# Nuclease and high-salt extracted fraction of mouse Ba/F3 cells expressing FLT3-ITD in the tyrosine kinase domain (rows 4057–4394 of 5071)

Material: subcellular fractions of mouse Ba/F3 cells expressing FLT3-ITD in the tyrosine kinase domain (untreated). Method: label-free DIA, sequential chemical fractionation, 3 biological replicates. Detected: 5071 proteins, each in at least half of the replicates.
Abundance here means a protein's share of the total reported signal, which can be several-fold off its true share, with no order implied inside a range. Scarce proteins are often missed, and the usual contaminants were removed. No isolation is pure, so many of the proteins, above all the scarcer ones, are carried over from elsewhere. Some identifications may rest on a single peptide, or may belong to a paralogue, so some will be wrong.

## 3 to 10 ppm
Gene	Name
1810022K09Rik	
4933434E20Rik	
Abhd13	Protein ABHD13
Abhd14a	Protein ABHD14A
Acap2	Arf-GAP with coiled-coil, ANK repeat and PH domain-containing protein 2
Agap2	Arf-GAP with GTPase, ANK repeat and PH domain-containing protein 2
Ago1	Protein argonaute-1
Ahnak	
Akap13	A-kinase anchor protein 13
Aldh4a1	Delta-1-pyrroline-5-carboxylate dehydrogenase, mitochondrial
Alkbh1	Nucleic acid dioxygenase ALKBH1
Alkbh7	Alpha-ketoglutarate-dependent dioxygenase alkB homolog 7, mitochondrial
Ammecr1l	AMMECR1-like protein
Ankfy1	Rabankyrin-5
Ankzf1	tRNA endonuclease ANKZF1
Ano6	Anoctamin-6
Ap1g2	AP-1 complex subunit gamma-like 2
Ap3d1	AP-3 complex subunit delta-1
Aprt	Adenine phosphoribosyltransferase
Arfip1	Arfaptin-1
Arhgap15	Rho GTPase-activating protein 15
Arhgap19	Rho GTPase-activating protein 19
Arhgap45	Rho GTPase-activating protein 45
Arhgap5	Rho GTPase-activating protein 5
Arhgef39	Rho guanine nucleotide exchange factor 39
Arl1	ADP-ribosylation factor-like protein 1
Arl14ep	ARL14 effector protein
Arsb	Arylsulfatase B
Ascc1	Activating signal cointegrator 1 complex subunit 1
Ascc3	Activating signal cointegrator 1 complex subunit 3
Atf6b	Cyclic AMP-dependent transcription factor ATF-6 beta
Atl2	Atlastin-2
Atn1	Atrophin-1
Atp11b	Phospholipid-transporting ATPase IF
Atp6v0c	V-type proton ATPase 16 kDa proteolipid subunit c
Atrip	ATR-interacting protein
Atxn7l2	
Aurkaip1	Small ribosomal subunit protein mS38
B3gnt7	UDP-GlcNAc:betaGal beta-1,3-N-acetylglucosaminyltransferase 7
Bad	Bcl2-associated agonist of cell death
Baiap2	BAR/IMD domain-containing adapter protein 2
Bcs1l	Mitochondrial chaperone BCS1
Bdp1	Transcription factor TFIIIB component B'' homolog
Bicral	BRD4-interacting chromatin-remodeling complex-associated protein-like
Blzf1	Golgin-45
Brca2	Breast cancer type 2 susceptibility protein homolog
Brf1	Transcription factor IIIB 90 kDa subunit
Brwd3	Bromodomain and WD repeat-containing protein 3
Btf3l4	Transcription factor BTF3 homolog 4
C2cd2	C2 domain-containing protein 2
Camsap2	Calmodulin-regulated spectrin-associated protein 2
Carnmt1	Carnosine N-methyltransferase
Ccdc50	Coiled-coil domain-containing protein 50
Ccpg1	Cell cycle progression protein 1
Cd300lf	CMRF35-like molecule 1
Cd48	CD48 antigen
Cdc6	Cell division control protein 6 homolog
Cdk2ap1	Cyclin-dependent kinase 2-associated protein 1
Cers4	Ceramide synthase 4
Chchd7	Coiled-coil-helix-coiled-coil-helix domain-containing protein 7
Chek1	Serine/threonine-protein kinase Chk1
Chmp1a	Charged multivesicular body protein 1a
Ckap2l	Cytoskeleton-associated protein 2-like
Cldnd1	Claudin domain-containing protein 1
Clec2d	C-type lectin domain family 2 member D
Cnot6l	CCR4-NOT transcription complex subunit 6-like
Cnot8	CCR4-NOT transcription complex subunit 8
Commd7	COMM domain-containing protein 7
Cotl1	Coactosin-like protein
Cox17	Cytochrome c oxidase copper chaperone
Crls1	Cardiolipin synthase (CMP-forming)
Csgalnact1	Chondroitin sulfate N-acetylgalactosaminyltransferase 1
Csnk1g1	Casein kinase I isoform gamma-1
Csnk1g3	Casein kinase I isoform gamma-3
Ctnna1	Catenin alpha-1
Dag1	Dystroglycan 1
Dctpp1	dCTP pyrophosphatase 1
Dennd4b	DENN domain-containing protein 4B
Dffb	DNA fragmentation factor subunit beta
Dgat1	Diacylglycerol O-acyltransferase 1
Dgke	Diacylglycerol kinase epsilon
Dhrs1	Dehydrogenase/reductase SDR family member 1
Dhx40	Probable ATP-dependent RNA helicase DHX40
Diaph1	Protein diaphanous homolog 1
Dmac1	Distal membrane-arm assembly complex protein 1
Dmac2	Distal membrane-arm assembly complex protein 2
Dna2	DNA replication ATP-dependent helicase/nuclease DNA2
Dnajb9	DnaJ homolog subfamily B member 9
Dok1	Docking protein 1
Dtx3l	E3 ubiquitin-protein ligase DTX3L
Dtymk	Thymidylate kinase
E4f1	Transcription factor E4F1
Echdc1	Ethylmalonyl-CoA decarboxylase
Echdc3	Enoyl-CoA hydratase domain-containing protein 3, mitochondrial
Ect2	Protein ECT2
Egln1	Egl nine homolog 1
Elk3	ETS domain-containing protein Elk-3
Elmo2	Engulfment and cell motility protein 2
Elp3	Elongator complex protein 3
Elp4	Elongator complex protein 4
Emp3	Epithelial membrane protein 3
Enpp4	Bis(5'-adenosyl)-triphosphatase enpp4
Entpd7	Ectonucleoside triphosphate diphosphohydrolase 7
Epsti1	Epithelial-stromal interaction protein 1
Exoc6	Exocyst complex component 6
F2r	Proteinase-activated receptor 1
Fam45a	
Fbrs	Probable fibrosin-1
Fcho1	F-BAR domain only protein 1
Fibp	Acidic fibroblast growth factor intracellular-binding protein
Fpgs	Folylpolyglutamate synthase, mitochondrial
Frmd8	FERM domain-containing protein 8
Fryl	
Furin	Furin
Galnt3	Polypeptide N-acetylgalactosaminyltransferase 3
Gemin2	Gem-associated protein 2
Gfm2	Ribosome-releasing factor 2, mitochondrial
Gfod1	Glucose-fructose oxidoreductase domain-containing protein 1
Glb1l	Beta-galactosidase-1-like protein
Glipr1	Glioma pathogenesis-related protein 1
Glod4	Glyoxalase domain-containing protein 4
Gmcl1	Germ cell-less protein-like 1
Golga7	Golgin subfamily A member 7
Gps2	G protein pathway suppressor 2
Gsk3b	Glycogen synthase kinase-3 beta
H2-M3	
Haus5	HAUS augmin-like complex subunit 5
Haus6	
Hdhd5	Haloacid dehalogenase-like hydrolase domain-containing 5
Higd1a	HIG1 domain family member 1A, mitochondrial
Hint2	Adenosine 5'-monophosphoramidase HINT2
Hmgxb3	
Homer1	Homer protein homolog 1
Hs6st1	Heparan-sulfate 6-O-sulfotransferase 1
Hydin	Hydrocephalus-inducing protein
Ibtk	Inhibitor of Bruton tyrosine kinase
Igsf8	Immunoglobulin superfamily member 8
Inafm2	
Ino80d	INO80 complex subunit D
Ipo8	Importin-8
Itch	E3 ubiquitin-protein ligase Itchy
Itga6	Integrin alpha-6
Kcnn4	Intermediate conductance calcium-activated potassium channel protein 4
Kdm5c	Lysine-specific demethylase 5C
Kdm6b	Lysine-specific demethylase 6B
Khnyn	Protein KHNYN
Kif5b	Kinesin-1 heavy chain
Kifc3	Kinesin-like protein KIFC3
Klhl7	Kelch-like protein 7
Lancl1	Glutathione S-transferase LANCL1
Ldlr	Low-density lipoprotein receptor
Lrrc8a	Volume-regulated anion channel subunit LRRC8A
Lrrc8d	Volume-regulated anion channel subunit LRRC8D
Lrrfip1	Leucine-rich repeat flightless-interacting protein 1
Map1a	Microtubule-associated protein 1A
Map1lc3b	Microtubule-associated protein 1 light chain 3 beta
Map4k1	Mitogen-activated protein kinase kinase kinase kinase 1
Mat2b	Methionine adenosyltransferase 2 subunit beta
Mbtps1	Membrane-bound transcription factor site-1 protease
Mcl1	Induced myeloid leukemia cell differentiation protein Mcl-1 homolog
Med13l	Mediator of RNA polymerase II transcription subunit 13-like
Med22	Mediator of RNA polymerase II transcription subunit 22
Med9	Mediator of RNA polymerase II transcription subunit 9
Mef2d	Myocyte-specific enhancer factor 2D
Memo1	Protein MEMO1
Mettl17	Ribosome assembly protein METTL17, mitochondrial
Mgst1	Microsomal glutathione S-transferase 1
Mkrn2	E3 ubiquitin-protein ligase makorin-2
Mrfap1	MORF4 family-associated protein 1
Mrps18c	Small ribosomal subunit protein bS18m
Mt-Cyb	Cytochrome b
Mtmr6	Phosphatidylinositol-3,5-bisphosphate 3-phosphatase MTMR6
Mtnd3	
Mycn	N-myc proto-oncogene protein
Myo18a	Unconventional myosin-XVIIIa
Naglu	
Nck2	Cytoplasmic protein NCK2
Ncoa2	Nuclear receptor coactivator 2
Nedd1	Protein NEDD1
Neil3	Endonuclease 8-like 3
Nfx1	Transcriptional repressor NF-X1
Nkiras2	NF-kappa-B inhibitor-interacting Ras-like protein 2
Nrde2	Nuclear exosome regulator NRDE2
Nus1	Dehydrodolichyl diphosphate synthase complex subunit Nus1
Nxpe3	
Osbpl11	Oxysterol-binding protein-related protein 11
Osbpl9	Oxysterol-binding protein-related protein 9
Parg	Poly(ADP-ribose) glycohydrolase
Pbx3	Pre-B-cell leukemia transcription factor 3
Pcbp4	Poly(rC)-binding protein 4
Pcgf5	Polycomb group RING finger protein 5
Pcmt1	Protein-L-isoaspartate(D-aspartate) O-methyltransferase
Pcnt	Pericentrin
Pdzd11	PDZ domain-containing protein 11
Peak1	Inactive tyrosine-protein kinase PEAK1
Pex13	Peroxisomal membrane protein PEX13
Pex2	Peroxisome biogenesis factor 2
Phax	Phosphorylated adapter RNA export protein
Phf23	PHD finger protein 23
Phldb1	Pleckstrin homology-like domain family B member 1
Piezo1	Piezo-type mechanosensitive ion channel component 1
Piga	Phosphatidylinositol N-acetylglucosaminyltransferase subunit A
Pik3c3	Phosphatidylinositol 3-kinase catalytic subunit type 3
Pklr	Pyruvate kinase PKLR
Pkmyt1	Membrane-associated tyrosine- and threonine-specific cdc2-inhibitory kinase
Plbd2	Putative phospholipase B-like 2
Plxdc2	Plexin domain-containing protein 2
Pnpla8	Calcium-independent phospholipase A2-gamma
Podxl	Podocalyxin
Polg2	DNA polymerase subunit gamma-2
Polr3c	DNA-directed RNA polymerase III subunit RPC3
Polr3e	DNA-directed RNA polymerase III subunit RPC5
Ppme1	Protein phosphatase methylesterase 1
Ppp1r9b	Neurabin-2
Ppp2r3c	Serine/threonine-protein phosphatase 2A regulatory subunit B'' subunit gamma
Ppp2r5d	
Ppp3r1	Calcineurin subunit B type 1
Prkaca	cAMP-dependent protein kinase catalytic subunit alpha
Proser1	Proline and serine-rich protein 1
Psd4	PH and SEC7 domain-containing protein 4
Psmb5	Proteasome subunit beta type-5
Ptp4a1	Protein tyrosine phosphatase type IVA 1
Ptpn18	Tyrosine-protein phosphatase non-receptor type 18
Ptprs	Receptor-type tyrosine-protein phosphatase S
Rab32	Ras-related protein Rab-32
Rab3gap1	Rab3 GTPase-activating protein catalytic subunit
Rab3gap2	Rab3 GTPase-activating protein non-catalytic subunit
Rad51	DNA repair protein RAD51 homolog 1
Rad54l	DNA repair and recombination protein RAD54-like
Rasa2	Ras GTPase-activating protein 2
Rbl1	Retinoblastoma-like protein 1
Rbm41	RNA-binding protein 41
Rfxap	Regulatory factor X-associated protein
Rnpep	Aminopeptidase B
Rptor	Regulatory-associated protein of mTOR
Rragc	Ras-related GTP-binding protein C
Rtf1	RNA polymerase-associated protein RTF1 homolog
Sapcd2	Suppressor APC domain-containing protein 2
Scai	Protein SCAI
Scarb2	Lysosome membrane protein 2
Sclt1	Sodium channel and clathrin linker 1
Scrib	Protein scribble homolog
Sdhaf2	Succinate dehydrogenase assembly factor 2, mitochondrial
Sep-10	
Setdb1	Histone-lysine N-methyltransferase SETDB1
Six1	Homeobox protein SIX1
Skiv2l	
Slc10a7	Sodium/bile acid cotransporter 7
Slc15a4	Solute carrier family 15 member 4
Slc1a3	Excitatory amino acid transporter 1
Slc25a19	Mitochondrial thiamine pyrophosphate carrier
Slc25a23	Mitochondrial adenyl nucleotide antiporter SLC25A23
Slc25a40	Mitochondrial glutathione transporter SLC25A40
Slc27a1	Long-chain fatty acid transport protein 1
Slc7a5	Large neutral amino acids transporter small subunit 1
Slf1	SMC5-SMC6 complex localization factor protein 1
Slfn9	Schlafen family member 9
Smg6	Telomerase-binding protein EST1A
Smim12	Small integral membrane protein 12
Smim26	
Snapin	SNARE-associated protein Snapin
Snx5	Sorting nexin-5
Snx6	Sorting nexin-6
Spint2	Kunitz-type protease inhibitor 2
Spryd7	SPRY domain-containing protein 7
Sqstm1	Sequestosome-1
Ssu72	RNA polymerase II subunit A C-terminal domain phosphatase SSU72
Stat3	Signal transducer and activator of transcription 3
Stat5b	Signal transducer and activator of transcription 5B
Sugp2	SURP and G-patch domain-containing protein 2
Sumf1	Formylglycine-generating enzyme
Surf1	Surfeit locus protein 1
Szt2	KICSTOR complex protein SZT2
Taf13	Transcription initiation factor TFIID subunit 13
Taf1a	TATA box-binding protein-associated factor RNA polymerase I subunit A
Tbc1d5	TBC1 domain family member 5
Tbk1	Serine/threonine-protein kinase TBK1
Tcirg1	
Tgs1	Trimethylguanosine synthase
Tha1	
Tlk2	Serine/threonine-protein kinase tousled-like 2
Tmed1	Transmembrane emp24 domain-containing protein 1
Tmem120a	Transmembrane protein 120A
Tmem177	Transmembrane protein 177
Tmem70	Transmembrane protein 70, mitochondrial
Tmem9	Proton-transporting V-type ATPase complex assembly regulator TMEM9
Tmod2	Tropomodulin-2
Tmtc4	Protein O-mannosyl-transferase TMTC4
Tnpo2	Transportin-2
Tomm40l	Mitochondrial import receptor subunit TOM40B
Tomm5	Mitochondrial import receptor subunit TOM5 homolog
Topors	E3 ubiquitin-protein ligase Topors
Tpp2	Tripeptidyl-peptidase 2
Tpst2	Protein-tyrosine sulfotransferase 2
Trappc3	Trafficking protein particle complex subunit 3
Trex1	Three-prime repair exonuclease 1
Trim13	E3 ubiquitin-protein ligase TRIM13
Trip4	Activating signal cointegrator 1
Trmt2b	tRNA (uracil-5-)-methyltransferase homolog B
Tsg101	Tumor susceptibility gene 101 protein
Ttc1	Tetratricopeptide repeat protein 1
Ttc17	Tetratricopeptide repeat protein 17
Ttc41	Tetratricopeptide repeat protein 41
Ube3a	Ubiquitin-protein ligase E3A
Ubr5	E3 ubiquitin-protein ligase UBR5
Ubxn1	UBX domain-containing protein 1
Ubxn7	UBX domain-containing protein 7
Ugcg	Ceramide glucosyltransferase
Unc13d	Protein unc-13 homolog D
Unc45a	Protein unc-45 homolog A
Ung	Uracil-DNA glycosylase
Uri1	Unconventional prefoldin RPB5 interactor
Usp1	Ubiquitin carboxyl-terminal hydrolase 1
Usp22	Ubiquitin carboxyl-terminal hydrolase 22
Usp34	Ubiquitin carboxyl-terminal hydrolase 34
Vamp3	Vesicle-associated membrane protein 3
Vcl	Vinculin
Vps8	Vacuolar protein sorting-associated protein 8 homolog
Washc1	WASH complex subunit 1
Washc5	WASH complex subunit 5
Wdr26	WD repeat-containing protein 26
Wdr59	GATOR2 complex protein WDR59
Wdr7	WD repeat-containing protein 7
Wdr92	
Xylt2	Xylosyltransferase 2
Yaf2	YY1-associated factor 2
Ybey	Endoribonuclease YbeY
Zbtb14	Zinc finger and BTB domain-containing protein 14
Zbtb38	
Zc3hav1l	Zinc finger CCCH-type antiviral protein 1-like
Zdhhc16	Palmitoyltransferase ZDHHC16
Zfp36l2	mRNA decay activator protein ZFP36L2
Zkscan3	Zinc finger protein with KRAB and SCAN domains 3
Znf131	Zinc finger protein 131
Znf276	Zinc finger protein 276
Znf513	Zinc finger protein 513
Znf524	Zinc finger protein 524
Znf865	Zinc finger protein 865